Reticulophagy regulator 1 (RETREG1) in Homo sapiens [Q9H6L5]

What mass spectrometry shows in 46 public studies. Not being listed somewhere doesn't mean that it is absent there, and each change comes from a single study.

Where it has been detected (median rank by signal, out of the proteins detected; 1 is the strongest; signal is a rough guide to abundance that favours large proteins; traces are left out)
* skeletal muscle — #2400 of 4200 (3 studies, 1400 to 3200)
* left ventricle — #3600 of 6700 (2 studies, 3000 to 4200)
* K029A cells — #3700 of 6600 (1 study)
* COR-L24 cells — #4500 of 8500 (1 study)
* CD4+ T cells — #4300 of 7700 (1 study)
* myocardium — #3800 of 6000 (1 study)
* NB1 cells — #4300 of 6700 (1 study)
* white matter — #4700 of 6900 (1 study)
* LNCaP cells — #5400 of 8800 (1 study)
* iPSC-derived retinal pigment epithelium — #5200 of 7600 (1 study)
* TT cells — #5400 of 8100 (1 study)
* Jurkat cells — #5200 of 7500 (1 study)
* iPSC-derived dopaminergic neurons — #5700 of 8800 (1 study)
* prefrontal cortex — #5800 of 8500 (1 study)
* HAP1 cells — #5900 of 8500 (3 studies, 2300 to 6300)

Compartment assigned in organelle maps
* endoplasmic reticulum — HEK293 cells, iNeurons
* nuclear outer membrane-endoplasmic reticulum membrane network — HEK293 cells

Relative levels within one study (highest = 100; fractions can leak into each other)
* SUM185PE cells 100, HCC1937 cells 52, HCC1599 cells 50, MDA-MB-453 cells 36, down to MDA-MB-231 cells 23
* NALM-6 cells 100, NALL-1 cells 97, HAL-01 cells 86, Kasumi-2 cells 84, down to MN-60 cells 15
* COR-L24 cells 100, TT cells 40, KYSE-270 cells 3
* fractions of HEK293T cells: REEP5-positive ER membrane vesicles 100, microsomes 8, whole 3

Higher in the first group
* gemcitabine plus JNK-IN-8 vs gemcitabine alone — human A375 melanoma cells — 1.8x (n=3)
* vemurafenib (24 h) vs untreated — human A375 melanoma cells — 1.8x (n=3)
* LPS (24 h) vs untreated — differentiated polarized monolayers of human ARPE-19 cells — 1.4x (n=3)
* Torin plus ATR inhibitor vs Torin alone — cultured human cells (FamB set) — 4.6x (n=4)
* YRDC knockdown vs control knockdown, both in high threonine medium — human GSC456 glioblastoma stem cells — 1.4x (n=4)
* pitavastatin (24 h) vs DMSO, in BRAF-inhibitor resistant cells — human K029A melanoma cells — 1.5x (n=3)
* long-term estrogen-deprived (LTED) cells in their own estrogen-free medium vs parental cells in normal medium — human MCF7 breast cancer cells — 3.3x (n=3)
* tamoxifen-resistant (TAMR) cells with 4-hydroxytamoxifen vs parental cells in normal medium — human MCF7 breast cancer cells — 1.7x (n=3)
* IFN-γ (48 h) vs no IFN-γ, both with negative control siRNA — human NCI-H1944 lung adenocarcinoma cells — 1.6x (n=3)
* IFN-γ (48 h) vs no IFN-γ, both with PTP4A1 siRNA — human NCI-H1944 lung adenocarcinoma cells — 1.8x (n=3)
* doxycycline-induced CDS2 knockout vs DMSO vehicle — human OMM2.5 uveal melanoma cells expressing Cas9 with a doxycycline-inducible CDS2 sgRNA — 4.5x (n=3)
* day 8 vs day 0 of neuronal induction, 2D culture — human ReNcell neural stem cells differentiated into neurons — 1.6x (n=2)
* temozolomide for 3 days vs untreated — human U251 glioblastoma cells under continuous temozolomide treatment — 3.8x (n=5)
* temozolomide for 6 days vs untreated — human U251 glioblastoma cells under continuous temozolomide treatment — 6.2x (n=5)
* temozolomide for 10 days vs untreated — human U251 glioblastoma cells under continuous temozolomide treatment — 3.2x (n=5)
* 1 nM R1881 for 28 h vs DMSO — human VCaP prostate cancer cells after 2 days in hormone-deprived medium — 1.8x (n=3)

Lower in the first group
* LYSET knockout vs wild type — lysosomes purified from human HEK293T cells — 5.6x (n=3)
* iPSC 201B7 vs parental dermal fibroblasts — human induced pluripotent stem cells 201B7 vs human dermal fibroblasts HDF1388 in culture — quantified only in Fibroblasts (n=3)
* chronic BRAF-inhibitor resistant vs parental, both DMSO-treated — human K029A melanoma cells — 4.7x (n=3)
* pitavastatin plus GGPP vs pitavastatin alone, in BRAF-inhibitor resistant cells — human K029A melanoma cells — 1.4x (n=3)
* aortic valve stenosis vs mitral valve regurgitation — left ventricular myocardial tissue of human adults — 1.7x (n=17)
* cisplatin-resistant vs cisplatin-sensitive — human MDA-MB-231 triple-negative breast cancer cells — 2.5x (n=3)
* ALKAL2 with lorlatinib vs ALKAL2 alone, 24 h — human NB1 neuroblastoma cells — 1.5x (n=2)
* day 3 vs day 0 of neuronal induction, 3D culture — human ReNcell neural stem cells differentiated into neurons — 1.4x (n=2)
* 10 µM TBBPA vs DMSO (8 days) — in vitro differentiated human SGBS adipocytes — 2.3x (n=4)
* 10 µM TCBPA vs DMSO (8 days) — in vitro differentiated human SGBS adipocytes — 1.7x (n=4)

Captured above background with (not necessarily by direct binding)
* ARL6IP1-FAM134B heterodimer (V1-ARL6IP1/V2-FAM134B) pull-down vs Venus control — GFP-Trap pull-downs from human HEK293T cells transiently expressing split-Venus constructs — 580x (n=3)
* FAM134B BiCAP pull-down vs control vector pull-down — anti-GFP BiCAP pull-downs from human HEK293T cells co-expressing V1 and V2 constructs — 180x (n=3)
* FAM134B BiCAP pull-down vs control vector pull-down, both with Torin 1 — anti-GFP BiCAP pull-downs from human HEK293T cells co-expressing V1 and V2 constructs — 220x (n=3)
* SFB-FAM134B pull-down vs SFB-empty pull-down, both with non-targeting siRNA — pull-downs of SFB-tagged proteins from human HEK293T cells — 40x (n=3)
* NS2A BioID vs negative control — BioID proximity-labelled proteins from human T-REx HEK293 cells — quantified only in NS2A (n=3)
* NS4A BioID vs negative control — BioID proximity-labelled proteins from human T-REx HEK293 cells — quantified only in NS4A (n=4)
* NS4B BioID vs negative control — BioID proximity-labelled proteins from human T-REx HEK293 cells — quantified only in NS4B (n=4)

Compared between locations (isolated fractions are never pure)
* type II vs type I fibers, before training — Homo sapiens skeletal muscle — 1.5x higher (n=12)

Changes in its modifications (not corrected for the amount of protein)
* S151 phosphorylation (Q9H6L5): 30 min anti-IgM stimulation vs unstimulated, both with DMSO solvent — human BL-2 Burkitt lymphoma cells — 1.6x higher (n=2)
* S153 phosphorylation (Q9H6L5): 10% serum (10 min) vs untreated — human DLD-1 cells — 2x lower (n=4)
* S26 phosphorylation (Q9H6L5): 10% serum (10 min) vs untreated — human DLD-1 cells — 2.2x higher (n=4)
* S293 phosphorylation (Q9H6L5): 30 min anti-IgM stimulation vs unstimulated, both with DMSO solvent — human BL-2 Burkitt lymphoma cells — 2.6x higher (n=2)